== Plasmodium falciparum PF3D7_1422700 Glutamic acid-rich protein ==

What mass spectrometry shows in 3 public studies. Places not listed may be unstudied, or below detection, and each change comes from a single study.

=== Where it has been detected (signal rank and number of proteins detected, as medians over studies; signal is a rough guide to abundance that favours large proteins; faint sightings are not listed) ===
  gametocytes: rank 1400 of 4300 (1 study)
  asexual blood stage (Plasmodium falciparum with Homo sapiens): rank 1700 of 5900 (1 study)
  cultured cells: rank 1600 of 3800 (2 studies, 1000 to 2200)